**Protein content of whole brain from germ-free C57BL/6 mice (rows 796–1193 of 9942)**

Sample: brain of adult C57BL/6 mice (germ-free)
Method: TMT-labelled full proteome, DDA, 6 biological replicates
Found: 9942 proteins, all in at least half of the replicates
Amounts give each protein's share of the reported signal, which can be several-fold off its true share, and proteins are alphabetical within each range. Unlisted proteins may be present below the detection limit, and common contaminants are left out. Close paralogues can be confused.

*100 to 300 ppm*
gene name	accession	protein name
Abcd3	P55096	ATP-binding cassette sub-family D member 3
Abi1	Q8CBW3	Abl interactor 1
Abr	Q5SSL4	Active breakpoint cluster region-related protein
Acaa2	Q8BWT1	3-ketoacyl-CoA thiolase, mitochondrial
Acaca	Q5SWU9	Acetyl-CoA carboxylase 1
Acadvl	P50544	Very long-chain specific acyl-CoA dehydrogenase, mitochondrial
Acap2	Q6ZQK5	Arf-GAP with coiled-coil, ANK repeat and PH domain-containing protein 2
Acat2	Q8CAY6	Acetyl-CoA acetyltransferase, cytosolic
Aco1	P28271	Cytoplasmic aconitate hydratase
Acot11	Q8VHQ9	Acyl-coenzyme A thioesterase 11
Acot9	Q9R0X4	Acyl-coenzyme A thioesterase 9, mitochondrial
Acsf2	Q8VCW8	Medium-chain acyl-CoA ligase ACSF2, mitochondrial
Actn2	Q9JI91	Alpha-actinin-2
Actr10	Q9QZB7	Actin-related protein 10
Acyp2	P56375	Acylphosphatase-2
Adam23	Q9R1V7	Disintegrin and metalloproteinase domain-containing protein 23
Adh5	P28474	Alcohol dehydrogenase class-3
Ahi1	Q8K3E5	Jouberin
Ahsa1	Q8BK64	Activator of 90 kDa heat shock protein ATPase homolog 1
Aifm1	Q9Z0X1	Apoptosis-inducing factor 1, mitochondrial
Ak3	Q9WTP7	GTP:AMP phosphotransferase AK3, mitochondrial
Akap12	Q9WTQ5	A-kinase anchor protein 12
Akr1b1	P45376	Aldo-keto reductase family 1 member B1
Aldh4a1	Q8CHT0	Delta-1-pyrroline-5-carboxylate dehydrogenase, mitochondrial
Aldh9a1	Q9JLJ2	4-trimethylaminobutyraldehyde dehydrogenase
Ampd2	Q9DBT5	AMP deaminase 2
Anks1b	Q8BIZ1	Ankyrin repeat and sterile alpha motif domain-containing protein 1B
Anp32a	O35381	Acidic leucine-rich nuclear phosphoprotein 32 family member A
Anxa2	P07356	Annexin A2
Anxa7	Q07076	Annexin A7
Ap1g1	P22892	AP-1 complex subunit gamma-1
Appl1	Q8K3H0	DCC-interacting protein 13-alpha
Arcn1	Q5XJY5	Coatomer subunit delta
Arhgap21	Q6DFV3	Rho GTPase-activating protein 21
Arhgap26	Q6ZQ82	Rho GTPase-activating protein 26
Arhgap32	Q811P8	Rho GTPase-activating protein 32
Arhgap35	Q91YM2	Rho GTPase-activating protein 35
Arhgef12	Q8R4H2	Rho guanine nucleotide exchange factor 12
Arhgef2	Q60875	Rho guanine nucleotide exchange factor 2
Arpc4	P59999	Actin-related protein 2/3 complex subunit 4
Arpc5	Q9CPW4	Actin-related protein 2/3 complex subunit 5
Arpc5l	Q9D898	Actin-related protein 2/3 complex subunit 5-like protein
Asap1	Q9QWY8	Arf-GAP with SH3 domain, ANK repeat and PH domain-containing protein 1
Atg2b	Q80XK6	Autophagy-related protein 2 homolog B
Atic	Q9CWJ9	Bifunctional purine biosynthesis protein ATIC
Atl1	Q8BH66	Atlastin-1
Atp5f1d	Q9D3D9	ATP synthase F(1) complex subunit delta, mitochondrial
Atp5f1e	P56382	ATP synthase F(1) complex subunit epsilon, mitochondrial
Atp5mf	P56135	ATP synthase F(0) complex subunit f, mitochondrial
Atxn10	P28658	Ataxin-10
Bag6	Q9Z1R2	Large proline-rich protein BAG6
Bdh1	Q80XN0	D-beta-hydroxybutyrate dehydrogenase, mitochondrial
Blmh	Q8R016	Bleomycin hydrolase
Blvra	Q9CY64	Biliverdin reductase A
Blvrb	Q923D2	Flavin reductase (NADPH)
Bpnt1	Q9Z0S1	3'(2'),5'-bisphosphate nucleotidase 1
Brsk2	Q69Z98	Serine/threonine-protein kinase BRSK2
Bsg	P18572	Basigin
Bzw1	Q9CQC6	eIF5-mimic protein 2
C2cd2l	Q80X80	Phospholipid transfer protein C2CD2L
C3	P01027	Complement C3
Cacna1a	P97445	Voltage-dependent P/Q-type calcium channel subunit alpha-1A
Cadps2	Q8BYR5	Calcium-dependent secretion activator 2
Cald1	E9QA15	Caldesmon 1
Camk4	P08414	Calcium/calmodulin-dependent protein kinase type IV
Camsap2	Q8C1B1	Calmodulin-regulated spectrin-associated protein 2
Camsap3	Q80VC9	Calmodulin-regulated spectrin-associated protein 3
Capza2	P47754	F-actin-capping protein subunit alpha-2
Cask	O70589	Peripheral plasma membrane protein CASK
Ccar2	Q8VDP4	Cell cycle and apoptosis regulator protein 2
Ccdc177	Q3UHB8	Coiled-coil domain-containing protein 177
Ccdc88a	Q5SNZ0	Girdin
Cct7	P80313	T-complex protein 1 subunit eta
Cd81	P35762	CD81 antigen
Cdk5	P49615	Cyclin-dependent kinase 5
Cdkl5	Q3UTQ8	Cyclin-dependent kinase-like 5
Celf2	Q9Z0H4	CUGBP Elav-like family member 2
Cfl2	P45591	Cofilin-2
Ckap4	Q8BMK4	Cytoskeleton-associated protein 4
Cmas	Q99KK2	N-acylneuraminate cytidylyltransferase
Cndp2	Q9D1A2	Cytosolic non-specific dipeptidase
Cnrip1	Q5M8N0	CB1 cannabinoid receptor-interacting protein 1
Cntnap2	Q9CPW0	Contactin-associated protein-like 2
Copb1	Q9JIF7	Coatomer subunit beta
Cops6	O88545	COP9 signalosome complex subunit 6
Coro2b	Q8BH44	Coronin-2B
Cpe	Q00493	Carboxypeptidase E
Cpne6	Q9Z140	Copine-6
Crat	P47934	Carnitine O-acetyltransferase
Crocc	Q8CJ40	Rootletin
Cse1l	Q9ERK4	Exportin-2
Csnk2b	P67871	Casein kinase II subunit beta
Csrp1	P97315	Cysteine and glycine-rich protein 1
Ctsb	P10605	Cathepsin B
Ctsd	P18242	Cathepsin D
Cttnbp2	B9EJA2	Cortactin-binding protein 2
Cul1	Q9WTX6	Cullin-1
Cul2	Q9D4H8	Cullin-2
Cul4b	A2A432	Cullin-4B
Cul5	Q9D5V5	Cullin-5
Cyrib	Q921M7	CYFIP-related Rac1 interactor B
Daam1	Q8BPM0	Disheveled-associated activator of morphogenesis 1
Dbnl	Q62418	Drebrin-like protein
Ddx17	Q501J6	Probable ATP-dependent RNA helicase DDX17
Dgkb	Q6NS52	Diacylglycerol kinase beta
Dgkz	Q80UP3	Diacylglycerol kinase zeta
Dlgap1	Q9D415	Disks large-associated protein 1
Dlgap3	Q6PFD5	Disks large-associated protein 3
Dmtn	Q9WV69	Dematin
Dnaja1	P63037	DnaJ homolog subfamily A member 1
Dnaja2	Q9QYJ0	DnaJ homolog subfamily A member 2
Dnajb1	Q9QYJ3	DnaJ homolog subfamily B member 1
Dnajc11	Q5U458	DnaJ homolog subfamily C member 11
Dnajc5	P60904	DnaJ homolog subfamily C member 5
Dock3	Q8CIQ7	Dedicator of cytokinesis protein 3
Dock4	P59764	Dedicator of cytokinesis protein 4
Dock7	Q8R1A4	Dedicator of cytokinesis protein 7
Dock9	Q8BIK4	Dedicator of cytokinesis protein 9
Dync1li2	Q6PDL0	Cytoplasmic dynein 1 light intermediate chain 2
Dynll2	Q9D0M5	Dynein light chain 2, cytoplasmic
Ecpas	Q6PDI5	Proteasome adapter and scaffold protein ECM29
Ehd3	Q9QXY6	EH domain-containing protein 3
Eif4a2	P10630	Eukaryotic initiation factor 4A-II
Eif5	P59325	Eukaryotic translation initiation factor 5
Eif5a	P63242	Eukaryotic translation initiation factor 5A-1
Elavl1	P70372	ELAV-like protein 1
Elp1	Q7TT37	Elongator complex protein 1
Epha4	Q03137	Ephrin type-A receptor 4
Erlin2	Q8BFZ9	Erlin-2
Esd	Q9R0P3	S-formylglutathione hydrolase
Exoc1	Q8R3S6	Exocyst complex component 1
Exoc2	Q9D4H1	Exocyst complex component 2
Exoc4	O35382	Exocyst complex component 4
Fabp3	P11404	Fatty acid-binding protein, heart
Flnb	Q80X90	Filamin-B
Flot2	Q60634	Flotillin-2
Fnbp1	Q80TY0	Formin-binding protein 1
G3bp2	P97379	Ras GTPase-activating protein-binding protein 2
G6pdx	Q00612	Glucose-6-phosphate 1-dehydrogenase X
Gabarapl2	P60521	Gamma-aminobutyric acid receptor-associated protein-like 2
Gabbr1	Q9WV18	Gamma-aminobutyric acid type B receptor subunit 1
Gart	Q64737	Trifunctional purine biosynthetic protein adenosine-3
Gas7	Q60780	Growth arrest-specific protein 7
Gdap1	O88741	Ganglioside-induced differentiation-associated protein 1
Glg1	Q61543	Golgi apparatus protein 1
Glo1	Q9CPU0	Lactoylglutathione lyase
Gltp	Q9JL62	Glycolipid transfer protein
Gna13	P27601	Guanine nucleotide-binding protein subunit alpha-13
Gnb2	P62880	Guanine nucleotide-binding protein G(I)/G(S)/G(T) subunit beta-2
Gnb5	P62881	Guanine nucleotide-binding protein subunit beta-5
Golgb1	E9PVZ8	Golgi autoantigen, golgin subfamily b, macrogolgin 1
Gpd1l	Q3ULJ0	Glycerol-3-phosphate dehydrogenase 1-like protein
Gps1	Q99LD4	COP9 signalosome complex subunit 1
Gpx4	O70325	Phospholipid hydroperoxide glutathione peroxidase GPX4
Grb2	Q60631	Growth factor receptor-bound protein 2
Grid2	Q61625	Glutamate receptor ionotropic, delta-2
Grin1	P35438	Glutamate receptor ionotropic, NMDA 1
Grin2b	Q01097	Glutamate receptor ionotropic, NMDA 2B
Gripap1	Q8VD04	GRIP1-associated protein 1
Grm2	Q14BI2	Metabotropic glutamate receptor 2
Grm5	Q3UVX5	Metabotropic glutamate receptor 5
Gspt1	Q8R050	Eukaryotic peptide chain release factor GTP-binding subunit ERF3A
Gsto1	O09131	Glutathione S-transferase omega-1
Gucy1b1	O54865	Guanylate cyclase soluble subunit beta-1
Hadh	Q61425	Hydroxyacyl-coenzyme A dehydrogenase, mitochondrial
Hapln1	Q9QUP5	Hyaluronan and proteoglycan link protein 1
Hdgf	P51859	Hepatoma-derived growth factor
Hdhd2	Q3UGR5	Haloacid dehalogenase-like hydrolase domain-containing protein 2
Hectd4	E9Q2E4	HECT domain E3 ubiquitin protein ligase 4
Hexb	P20060	Beta-hexosaminidase subunit beta
Hgs	Q99LI8	Hepatocyte growth factor-regulated tyrosine kinase substrate
Hint1	P70349	Adenosine 5'-monophosphoramidase HINT1
Hmga1	P17095	High mobility group protein HMG-I/HMG-Y
Hmox2	O70252	Heme oxygenase 2
Hnrnpc	Q9Z204	Heterogeneous nuclear ribonucleoproteins C1/C2
Hnrnph1	O35737	Heterogeneous nuclear ribonucleoprotein H
Hnrnpr	Q8VHM5	Heterogeneous nuclear ribonucleoprotein R
Homer1	Q9Z2Y3	Homer protein homolog 1
Hook3	Q8BUK6	Protein Hook homolog 3
Hspa2	P17156	Heat shock-related 70 kDa protein 2
Iars1	Q8BU30	Isoleucine--tRNA ligase, cytoplasmic
Iars2	Q8BIJ6	Isoleucine--tRNA ligase, mitochondrial
Igsf8	Q8R366	Immunoglobulin superfamily member 8
Ilf3	Q9Z1X4	Interleukin enhancer-binding factor 3
Ivd	Q9JHI5	Isovaleryl-CoA dehydrogenase, mitochondrial
Kalrn	A2CG49	Kalirin
Kars1	Q99MN1	Lysine--tRNA ligase
Kiaa0513	Q8R0A7	Uncharacterized protein KIAA0513
Kif5b	Q61768	Kinesin-1 heavy chain
Klc2	O88448	Kinesin light chain 2
Klk5	Q9D140	Kallikrein c
Lars1	Q8BMJ2	Leucine--tRNA ligase, cytoplasmic
Lcmt1	A0A0U1RNF2	Leucine carboxyl methyltransferase 1
Letm1	Q9Z2I0	Mitochondrial proton/calcium exchanger protein
Lin7a	Q8JZS0	Protein lin-7 homolog A
Lmo7	E9PYF4	LIM domain only 7
Lrpap1	P55302	Alpha-2-macroglobulin receptor-associated protein
Lta4h	P24527	Leukotriene A-4 hydrolase
Luc7l2	Q7TNC4	Putative RNA-binding protein Luc7-like 2
Lypla2	Q9WTL7	Acyl-protein thioesterase 2
Macroh2a2	Q8CCK0	Core histone macro-H2A.2
Mag	P20917	Myelin-associated glycoprotein
Map7d1	A2AJI0	MAP7 domain-containing protein 1
Mapk10	Q61831	Mitogen-activated protein kinase 10
Mapk8ip3	Q9ESN9	C-Jun-amino-terminal kinase-interacting protein 3
Mapre1	Q61166	Microtubule-associated protein RP/EB family member 1
Mapre2	Q8R001	Microtubule-associated protein RP/EB family member 2
Marcks	P26645	Myristoylated alanine-rich C-kinase substrate
Mark1	Q8VHJ5	Serine/threonine-protein kinase MARK1
Me3	Q8BMF3	NADP-dependent malic enzyme, mitochondrial
Mecp2	Q9Z2D6	Methyl-CpG-binding protein 2
Mink1	Q9JM52	Misshapen-like kinase 1
Mpp3	O88910	MAGUK p55 subfamily member 3
Mtarc2	Q922Q1	Mitochondrial amidoxime reducing component 2
Mtch1	Q791T5	Mitochondrial carrier homolog 1
Mycbp2	Q7TPH6	E3 ubiquitin-protein ligase MYCBP2
Myh4	Q5SX39	Myosin-4
Myl12b	Q3THE2	Myosin regulatory light chain 12B
Myl6	Q60605	Myosin light polypeptide 6
Naa15	Q80UM3	N-alpha-acetyltransferase 15, NatA auxiliary subunit
Nars1	Q8BP47	Asparagine--tRNA ligase, cytoplasmic
Nckipsd	Q9ESJ4	NCK-interacting protein with SH3 domain
Ndufa12	Q7TMF3	NADH dehydrogenase [ubiquinone] 1 alpha subcomplex subunit 12
Ndufa8	Q9DCJ5	NADH dehydrogenase [ubiquinone] 1 alpha subcomplex subunit 8
Ndufb5	Q9CQH3	NADH dehydrogenase [ubiquinone] 1 beta subcomplex subunit 5, mitochondrial
Ndufb6	Q3UIU2	NADH dehydrogenase [ubiquinone] 1 beta subcomplex subunit 6
Ndufs7	Q9DC70	NADH dehydrogenase [ubiquinone] iron-sulfur protein 7, mitochondrial
Ngef	Q8CHT1	Ephexin-1
Nipsnap2	O55126	Protein NipSnap homolog 2
Nln	Q91YP2	Neurolysin, mitochondrial
Nos1	Q9Z0J4	Nitric oxide synthase 1
Npm1	Q61937	Nucleophosmin
Nrxn3	Q6P9K9	Neurexin-3
Nt5dc3	Q3UHB1	5'-nucleotidase domain-containing protein 3
Nucks1	Q80XU3	Nuclear ubiquitous casein and cyclin-dependent kinase substrate 1
Numa1	E9Q7G0	Nuclear mitotic apparatus protein 1
Ociad1	Q9CRD0	OCIA domain-containing protein 1
Ogt	Q8CGY8	UDP-N-acetylglucosamine--peptide N-acetylglucosaminyltransferase 110 kDa subunit
Ola1	Q9CZ30	Obg-like ATPase 1
Olfm1	O88998	Noelin
Opcml	G5E8G3	Opioid-binding protein/cell adhesion molecule-like
Otub1	Q7TQI3	Ubiquitin thioesterase OTUB1
Pa2g4	P50580	Proliferation-associated protein 2G4
Pafah1b3	Q61205	Platelet-activating factor acetylhydrolase IB subunit alpha1
Paics	Q9DCL9	Bifunctional phosphoribosylaminoimidazole carboxylase/phosphoribosylaminoimidazole succinocarboxamide synthetase
Pcca	Q91ZA3	Propionyl-CoA carboxylase alpha chain, mitochondrial
Pcdh1	Q8CFX3	Protocadherin 1
Pde10a	Q8CA95	cAMP and cAMP-inhibited cGMP 3',5'-cyclic phosphodiesterase 10A
Pde1b	Q01065	Dual specificity calcium/calmodulin-dependent 3',5'-cyclic nucleotide phosphodiesterase 1B
Pdk3	Q922H2	[Pyruvate dehydrogenase (acetyl-transferring)] kinase isozyme 3, mitochondrial
Pfkl	P12382	ATP-dependent 6-phosphofructokinase, liver type
Pfn1	P62962	Profilin-1
Pgd	Q9DCD0	6-phosphogluconate dehydrogenase, decarboxylating
Pgm3	Q9CYR6	Phosphoacetylglucosamine mutase
Phactr1	Q2M3X8	Phosphatase and actin regulator 1
Phyhip	Q8K0S0	Phytanoyl-CoA hydroxylase-interacting protein
Pip4k2b	Q80XI4	Phosphatidylinositol 5-phosphate 4-kinase type-2 beta
Pitrm1	Q8K411	Presequence protease, mitochondrial
Plaa	P27612	Phospholipase A-2-activating protein
Plcl1	Q3USB7	Inactive phospholipase C-like protein 1
Plcl2	Q8K394	Inactive phospholipase C-like protein 2
Plppr4	Q7TME0	Phospholipid phosphatase-related protein type 4
Pls3	Q99K51	Plastin-3
Plxna1	P70206	Plexin-A1
Por	P37040	NADPH--cytochrome P450 reductase
Ppa1	Q9D819	Inorganic pyrophosphatase
Ppa2	Q91VM9	Inorganic pyrophosphatase 2, mitochondrial
Ppid	Q9CR16	Peptidyl-prolyl cis-trans isomerase D
Ppm1a	P49443	Protein phosphatase 1A
Ppme1	Q8BVQ5	Protein phosphatase methylesterase 1
Ppp1cb	P62141	Serine/threonine-protein phosphatase PP1-beta catalytic subunit
Ppp1r9a	H3BJD6	Protein phosphatase 1, regulatory subunit 9A
Ppp2r5d	Q7TNL5	Serine/threonine-protein phosphatase 2A 56 kDa regulatory subunit
Ppp3cb	P48453	Serine/threonine-protein phosphatase 2B catalytic subunit beta isoform
Prep	Q9QUR6	Prolyl endopeptidase
Prkar1a	Q9DBC7	cAMP-dependent protein kinase type I-alpha regulatory subunit
Prkcsh	O08795	Glucosidase 2 subunit beta
Prps1	Q9D7G0	Ribose-phosphate pyrophosphokinase 1
Prxl2a	Q9CYH2	Peroxiredoxin-like 2A
Psma2	P49722	Proteasome subunit alpha type-2
Psma7	Q9Z2U0	Proteasome subunit alpha type-7
Psmc6	P62334	26S proteasome regulatory subunit 10B
Psmd11	Q8BG32	26S proteasome non-ATPase regulatory subunit 11
Psmd13	Q9WVJ2	26S proteasome non-ATPase regulatory subunit 13
Psmd3	P14685	26S proteasome non-ATPase regulatory subunit 3
Psmd6	Q99JI4	26S proteasome non-ATPase regulatory subunit 6
Pspc1	Q8R326	Paraspeckle component 1
Ptn	P63089	Pleiotrophin
Ptpn23	Q6PB44	Tyrosine-protein phosphatase non-receptor type 23
Ptpn5	P54830	Tyrosine-protein phosphatase non-receptor type 5
Ptprs	B0V2N1	Receptor-type tyrosine-protein phosphatase S
Purb	O35295	Transcriptional regulator protein Pur-beta
Rab1b	Q9D1G1	Ras-related protein Rab-1B
Rab2a	P53994	Ras-related protein Rab-2A
Rab39b	Q8BHC1	Ras-related protein Rab-39B
Rab3gap2	Q8BMG7	Rab3 GTPase-activating protein non-catalytic subunit
Rabep1	O35551	Rab GTPase-binding effector protein 1
Rabgap1	A2AWA9	Rab GTPase-activating protein 1
Rack1	P68040	Small ribosomal subunit protein RACK1
Rala	P63321	Ras-related protein Ral-A
Ralgapa1	Q6GYP7	Ral GTPase-activating protein subunit alpha-1
Rapgef2	Q8CHG7	Rap guanine nucleotide exchange factor 2
Rars1	Q9D0I9	Arginine--tRNA ligase, cytoplasmic
Rasal2	E9PW37	RAS protein activator-like 2
Relch	Q148V7	RAB11-binding protein RELCH
Rheb	Q921J2	GTP-binding protein Rheb
Rhoa	Q9QUI0	Transforming protein RhoA
Rnpep	Q8VCT3	Aminopeptidase B
Rpl10a	P53026	Large ribosomal subunit protein uL1
Rpl11	Q9CXW4	Large ribosomal subunit protein uL5
Rpl13a	P19253	Large ribosomal subunit protein uL13
Rpl18a	P62717	Large ribosomal subunit protein eL20
Rpl23a	P62751	Large ribosomal subunit protein uL23
Rpl26	P61255	Large ribosomal subunit protein uL24
Rpl27	P61358	Large ribosomal subunit protein eL27
Rpl28	P41105	Large ribosomal subunit protein eL28
Rpl31	P62900	Large ribosomal subunit protein eL31
Rpl32	P62911	Large ribosomal subunit protein eL32
Rpl34	Q9D1R9	Large ribosomal subunit protein eL34
Rpl35a	O55142	Large ribosomal subunit protein eL33
Rpl36a	P83882	Large ribosomal subunit protein eL42
Rpl37	Q9D823	Large ribosomal subunit protein eL37
Rplp2	P99027	Large ribosomal subunit protein P2
Rps18	P62270	Small ribosomal subunit protein uS13
Rps19	Q9CZX8	Small ribosomal subunit protein eS19
Rps6ka1	P18653	Ribosomal protein S6 kinase alpha-1
Rps7	P62082	Small ribosomal subunit protein eS7
Sacs	Q9JLC8	Sacsin
Scai	Q8C8N2	Protein SCAI
Scamp5	Q9JKD3	Secretory carrier-associated membrane protein 5
Septin11	Q8C1B7	Septin-11
Septin2	P42208	Septin-2
Septin4	P28661	Septin-4
Serpinb6	Q60854	Serpin B6
Sfxn1	Q99JR1	Sideroflexin-1
Sfxn3	Q91V61	Sideroflexin-3
Sfxn5	Q925N0	Sideroflexin-5
Sh3gl1	Q62419	Endophilin-A2
Sik3	Q6P4S6	Serine/threonine-protein kinase SIK3
Skp1	Q9WTX5	S-phase kinase-associated protein 1
Slc12a2	P55012	Solute carrier family 12 member 2
Slc25a1	Q8JZU2	Tricarboxylate transport protein, mitochondrial
Slc27a4	Q91VE0	Long-chain fatty acid transport protein 4
Slc32a1	O35633	Vesicular inhibitory amino acid transporter
Slk	O54988	STE20-like serine/threonine-protein kinase
Smarcc2	Q6PDG5	SWI/SNF complex subunit SMARCC2
Smc1a	Q9CU62	Structural maintenance of chromosomes protein 1A
Snap47	Q8R570	Synaptosomal-associated protein 47
Snph	Q80U23	Syntaphilin
Snx1	Q9WV80	Sorting nexin-1
Snx6	Q6P8X1	Sorting nexin-6
Specc1	Q5SXY1	Cytospin-B
Srgap2	Q91Z67	SLIT-ROBO Rho GTPase-activating protein 2
Srrt	Q99MR6	Serrate RNA effector molecule homolog
Stk39	Q9Z1W9	STE20/SPS1-related proline-alanine-rich protein kinase
Suclg2	Q9Z2I8	Succinate--CoA ligase [GDP-forming] subunit beta, mitochondrial
Sugt1	Q9CX34	Protein SGT1 homolog
Syncrip	Q7TMK9	Heterogeneous nuclear ribonucleoprotein Q
Tanc2	A2A690	Protein TANC2
Taok1	Q5F2E8	Serine/threonine-protein kinase TAO1
Tars1	Q9D0R2	Threonine--tRNA ligase 1, cytoplasmic
Tenm4	Q3UHK6	Teneurin-4
Thrap3	Q569Z6	Thyroid hormone receptor-associated protein 3
Timm50	Q9D880	Mitochondrial import inner membrane translocase subunit TIM50
Tnc	Q80YX1	Tenascin
Tnik	P83510	Traf2 and NCK-interacting protein kinase
Tom1l2	Q5SRX1	TOM1-like protein 2
Top2b	Q64511	DNA topoisomerase 2-beta
Tpt1	P63028	Translationally-controlled tumor protein
Trap1	Q9CQN1	Heat shock protein 75 kDa, mitochondrial
Trim2	Q9ESN6	Tripartite motif-containing protein 2
Trim3	Q9R1R2	Tripartite motif-containing protein 3
Tuba8	Q9JJZ2	Tubulin alpha-8 chain
Uba2	Q9Z1F9	SUMO-activating enzyme subunit 2
Ube2m	P61082	NEDD8-conjugating enzyme Ubc12
Ube2n	P61089	Ubiquitin-conjugating enzyme E2 N
Ube2o	Q6ZPJ3	(E3-independent) E2 ubiquitin-conjugating enzyme UBE2O
Uggt1	Q6P5E4	UDP-glucose:glycoprotein glucosyltransferase 1
Upf1	Q9EPU0	Regulator of nonsense transcripts 1
Usp14	Q9JMA1	Ubiquitin carboxyl-terminal hydrolase 14
Utrn	E9Q6R7	Utrophin
Vars1	Q9Z1Q9	Valine--tRNA ligase
Vat1	Q62465	Synaptic vesicle membrane protein VAT-1 homolog
Vbp1	P61759	Prefoldin subunit 3
Vcan	Q62059	Versican core protein
Vps11	Q91W86	Vacuolar protein sorting-associated protein 11 homolog
Vps13a	Q5H8C4	Intermembrane lipid transfer protein VPS13A
Vps13d	B1ART2	Vacuolar protein sorting 13D
Vps53	Q8CCB4	Vacuolar protein sorting-associated protein 53 homolog
Vwa8	Q8CC88	von Willebrand factor A domain-containing protein 8
Wasf1	Q8R5H6	Actin-binding protein WASF1
Wdfy3	Q6VNB8	WD repeat and FYVE domain-containing protein 3
Wdr47	Q8CGF6	WD repeat-containing protein 47
Wipf2	Q6PEV3	WAS/WASL-interacting protein family member 2
Wipf3	P0C7L0	WAS/WASL-interacting protein family member 3
Wnk2	Q3UH66	Serine/threonine-protein kinase WNK2
Ykt6	Q9CQW1	Synaptobrevin homolog YKT6
Zc2hc1a	Q8BJH1	Zinc finger C2HC domain-containing protein 1A